## Interactors of Flag-tagged SUZ12 long isoform in mouse embryonic stem cells

SUZ12 is a core structural subunit of Polycomb repressive complex 2 (PRC2), which methylates histone H3 lysine 27 to silence genes. Mouse embryonic stem cells lacking Suz12 were rescued with the long SUZ12 isoform, which includes the exon 4-encoded stretch overlapping a WD-binding domain, fused to a triple Flag tag. Nuclear extracts were immunoprecipitated with anti-Flag antibody and compared with the same pull-down from knockout cells carrying no tagged protein, so enriched proteins are candidate SUZ12 partners.

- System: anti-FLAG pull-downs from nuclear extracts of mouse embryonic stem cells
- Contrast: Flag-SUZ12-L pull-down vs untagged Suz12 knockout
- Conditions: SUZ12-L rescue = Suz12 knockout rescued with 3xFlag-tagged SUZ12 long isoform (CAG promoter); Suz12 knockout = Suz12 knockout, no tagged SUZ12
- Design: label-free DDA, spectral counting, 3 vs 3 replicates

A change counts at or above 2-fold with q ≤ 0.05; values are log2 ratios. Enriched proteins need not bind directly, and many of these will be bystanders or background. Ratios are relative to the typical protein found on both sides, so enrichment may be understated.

Of 1268 proteins compared, 127 were enriched.

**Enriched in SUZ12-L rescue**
Jarid2 (Protein Jumonji): +6.7, 3/3 agree; Suz12 (Polycomb protein Suz12): +6.5, 3/3 agree; Wiz (Widely-interspaced zinc finger motifs): +4.8, 3/3 agree; Smc3 (Structural maintenance of chromosomes protein 3): +4.3, 3/3 agree; Smc1a (Structural maintenance of chromosomes protein 1A): +4.3, 3/3 agree; Bptf (Bromodomain PHD finger transcription factor): +4.3, 3/3 agree; Ehmt1 (Histone-lysine N-methyltransferase EHMT1): +4.3, 3/3 agree; Ylpm1 (YLP motif-containing protein 1): +4.2, 3/3 agree; Rbbp4 (Histone-binding protein RBBP4): +4.2, 3/3 agree; Ehmt2 (Histone-lysine N-methyltransferase EHMT2): +4.2, 3/3 agree; Znf518b (Zinc finger protein 518B): +4.2, 3/3 agree; Znf462 (Zinc finger protein 462): +4.1, 3/3 agree; Rbbp7 (Histone-binding protein RBBP7): +4.0, 3/3 agree.
Las1l (Ribosomal biogenesis protein LAS1L): +4.0, 3/3 agree; Dido1 (Death-inducer obliterator 1): +4.0, 3/3 agree; Rsf1 (Remodeling and spacing factor 1): +3.9, 3/3 agree; Pum3 (Pumilio homolog 3): +3.8, 3/3 agree; Chd1 (Chromodomain-helicase-DNA-binding protein 1): +3.8, 3/3 agree; Tex10 (Testis-expressed protein 10): +3.8, 3/3 agree; Nol9 (Polynucleotide 5'-hydroxyl-kinase NOL9): +3.7, 3/3 agree; Rnf2 (E3 ubiquitin-protein ligase RING2): +3.7, 3/3 agree; Trrap (Transformation/transcription domain-associated protein): +3.7, 3/3 agree; Pogz (Pogo transposable element with ZNF domain): +3.7, 3/3 agree; Adnp (Activity-dependent neuroprotector homeobox protein): +3.5, 3/3 agree; Orc1 (Origin recognition complex subunit 1): +3.5, 3/3 agree; Cherp (Calcium homeostasis endoplasmic reticulum protein): +3.4, 3/3 agree.
Csnk2a1 (Casein kinase II subunit alpha): +3.3, 3/3 agree; Pelp1 (Proline-, glutamic acid- and leucine-rich protein 1): +3.3, 3/3 agree; Hnrnpul2 (Heterogeneous nuclear ribonucleoprotein U-like protein 2): +3.3, 3/3 agree; Iws1 (Protein IWS1 homolog): +3.2, 3/3 agree; Mtrex (Exosome RNA helicase MTR4): +3.0, 3/3 agree; Dhx9 (ATP-dependent RNA helicase A): +3.0, 3/3 agree; Nxf1 (Nuclear RNA export factor 1): +2.9, 3/3 agree; Polr1a (DNA-directed RNA polymerase I subunit RPA1): +2.9, 3/3 agree; Ints3 (Integrator complex subunit 3): +2.9, 3/3 agree; Zfp638 (Zinc finger protein 638): +2.9, 3/3 agree; Chd4 (Chromodomain-helicase-DNA-binding protein 4): +2.8, 3/3 agree; Gatad2a (Transcriptional repressor p66 alpha): +2.7, 3/3 agree; Tasor (Protein TASOR): +2.6, 3/3 agree.
Actl6a (Actin-like protein 6A): +2.5, 3/3 agree; Ogt (UDP-N-acetylglucosamine--peptide N-acetylglucosaminyltransferase 110 kDa subunit): +2.5, 3/3 agree; Sap130 (Histone deacetylase complex subunit SAP130): +2.3, 3/3 agree; Lyar (Cell growth-regulating nucleolar protein): +2.0, 3/3 agree; Sall4 (Sal-like protein 4): +1.9, 3/3 agree; Polr2b (DNA-directed RNA polymerase II subunit RPB2): +1.9, 3/3 agree; Ruvbl2 (RuvB-like 2): +1.9, 3/3 agree; Ubtf (Nucleolar transcription factor 1): +1.7, 3/3 agree; Hdac1 (Histone deacetylase 1): +1.7, 3/3 agree; Ruvbl1 (RuvB-like 1): +1.6, 3/3 agree; Tpx2 (Targeting protein for Xklp2): +1.4, 3/3 agree.

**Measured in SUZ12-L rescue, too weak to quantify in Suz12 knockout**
Eed (Polycomb protein EED): 3/3 replicates; Ezh2 (Histone-lysine N-methyltransferase EZH2): 3/3 replicates; Mtf2 (Metal-response element-binding transcription factor 2): 3/3 replicates; Aebp2 (Zinc finger protein AEBP2): 3/3 replicates; Mga (MAX gene-associated protein): 3/3 replicates; Znf518a (Zinc finger protein 518A): 3/3 replicates; Phc1 (Polyhomeotic-like protein 1): 3/3 replicates; Lcor (Ligand dependent nuclear receptor corepressor): 3/3 replicates; Dnmt1 (DNA (cytosine-5)-methyltransferase 1): 3/3 replicates; Gtf3c1 (General transcription factor 3C polypeptide 1): 3/3 replicates; Arid1a (AT-rich interactive domain-containing protein 1A): 3/3 replicates; Ezh1 (Histone-lysine N-methyltransferase EZH1): 3/3 replicates; Rex2 (Reduced expression 2): 3/3 replicates; Cecr2 (Chromatin remodeling regulator CECR2): 3/3 replicates; Kdm5b (Lysine-specific demethylase 5B): 3/3 replicates; Ep400 (E1A-binding protein p400): 3/3 replicates; Epop (Elongin BC and Polycomb repressive complex 2-associated protein): 3/3 replicates.
Mphosph8 (M-phase phosphoprotein 8): 3/3 replicates; Nfrkb (Nuclear factor related to kappa-B-binding protein): 3/3 replicates; Dppa4 (Developmental pluripotency-associated protein 4): 3/3 replicates; Gtf3c3 (General transcription factor IIIC, polypeptide 3): 3/3 replicates; Brd4 (Bromodomain-containing protein 4): 3/3 replicates; Hcfc1 (Host cell factor 1): 3/3 replicates; Tp53bp1 (TP53-binding protein 1): 3/3 replicates; Kdm2b (Lysine-specific demethylase 2B): 3/3 replicates; Stag2 (Cohesin subunit SA-2): 3/3 replicates; Nipbl (Nipped-B-like protein): 3/3 replicates; Hnrnpa2b1 (Heterogeneous nuclear ribonucleoproteins A2/B1): 3/3 replicates; Gatad2b (Transcriptional repressor p66-beta): 3/3 replicates; Pcgf6 (Polycomb group RING finger protein 6): 3/3 replicates; Phf19 (PHD finger protein 19): 3/3 replicates; Bend3 (BEN domain-containing protein 3): 3/3 replicates; Safb2 (Scaffold attachment factor B2): 3/3 replicates; Ezhip (EZH inhibitory protein): 3/3 replicates.
Trim24 (Transcription intermediary factor 1-alpha): 3/3 replicates; Pspc1 (Paraspeckle component 1): 3/3 replicates; Mbtd1 (MBT domain-containing protein 1): 3/3 replicates; Pcgf2 (Polycomb group RING finger protein 2): 3/3 replicates; Cul4b (Cullin-4B): 3/3 replicates; Arid4a (AT-rich interactive domain-containing protein 4A): 3/3 replicates; Morc3 (MORC family CW-type zinc finger protein 3): 3/3 replicates; Tpr (Nucleoprotein TPR): 3/3 replicates; Polr2c (DNA-directed RNA polymerase II subunit RPB3): 3/3 replicates; Ncbp1 (Nuclear cap-binding protein subunit 1): 3/3 replicates; Orc2 (Origin recognition complex subunit 2): 3/3 replicates; Max (Protein max): 3/3 replicates; Dhx30 (ATP-dependent RNA helicase DHX30): 3/3 replicates; Suds3 (Sin3 histone deacetylase corepressor complex component SDS3): 3/3 replicates; Rprd2 (Regulation of nuclear pre-mRNA domain-containing protein 2): 3/3 replicates; Ints1 (Integrator complex subunit 1): 3/3 replicates; Baz1a (Bromodomain adjacent to zinc finger domain protein 1A): 3/3 replicates.
Cbx7 (Chromobox protein homolog 7): 3/3 replicates; Pds5a (Sister chromatid cohesion protein PDS5 homolog A): 3/3 replicates; Smarcb1 (SWI/SNF-related matrix-associated actin-dependent regulator of chromatin subfamily B member 1): 3/3 replicates; Mdc1 (Mediator of DNA damage checkpoint protein 1): 3/3 replicates; Brix1 (Ribosome biogenesis protein BRX1 homolog): 3/3 replicates; Bacc1 (BPTF-associated chromatin complex component 1): 3/3 replicates; Kdm1a (Lysine-specific histone demethylase 1A): 3/3 replicates; Kpna2 (Importin subunit alpha-1): 3/3 replicates; Dmap1 (DNA methyltransferase 1-associated protein 1): 3/3 replicates; Sall1 (Sal-like protein 1): 3/3 replicates; Bcas2 (Pre-mRNA-splicing factor SPF27): 3/3 replicates; Yeats4 (YEATS domain-containing protein 4): 3/3 replicates; Gtf3c5 (General transcription factor 3C polypeptide 5): 3/3 replicates; Elob (Elongin-B): 3/3 replicates; Ppp1r10 (Serine/threonine-protein phosphatase 1 regulatory subunit 10): 3/3 replicates; Smchd1 (Structural maintenance of chromosomes flexible hinge domain-containing protein 1): 3/3 replicates; Rprd1b (Regulation of nuclear pre-mRNA domain-containing protein 1B): 3/3 replicates.
Zfp292 (Zinc finger protein 292): 3/3 replicates; Xrn2 (5'-3' exoribonuclease 2): 3/3 replicates; Rbbp5 (Retinoblastoma-binding protein 5): 3/3 replicates; Kdm2a (Lysine-specific demethylase 2A): 3/3 replicates; Ints5 (Integrator complex subunit 5): 3/3 replicates; Znf512 (Zinc finger protein 512): 3/3 replicates; Rad21 (Double-strand-break repair protein rad21 homolog): 3/3 replicates; Ccdc86 (Coiled-coil domain-containing protein 86): 3/3 replicates; Emsy (BRCA2-interacting transcriptional repressor EMSY): 3/3 replicates.

The bait comes with the PRC2 core (EED, EZH2, EZH1, RBBP4, RBBP7), PRC2.1 accessory MTF2 and PRC2.2 accessories JARID2 and AEBP2, showing that both subcomplexes assemble on the long isoform. WIZ, EHMT1/EHMT2 (GLP/G9a) and ZNF518A/B, which partner with PRC2 and G9a, are also enriched, as are PRC1 subunits RNF2 and PHC1. The control is a knockout in which PRC2 subunits are destabilised, so some enrichment reflects both the tag and restored complex levels.